Title: Bos taurus Probable ATP-dependent RNA helicase DDX47 (DDX47)

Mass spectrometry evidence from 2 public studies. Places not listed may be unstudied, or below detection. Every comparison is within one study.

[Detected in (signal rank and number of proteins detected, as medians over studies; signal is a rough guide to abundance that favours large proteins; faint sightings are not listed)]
MDBK cells [#1400 of 3100 (1 study)]
MDBK cells (Bos taurus with Caprine alphaherpesvirus 1) [#1500 of 3100 (1 study)]
myoblasts [#2400 of 4800 (1 study)]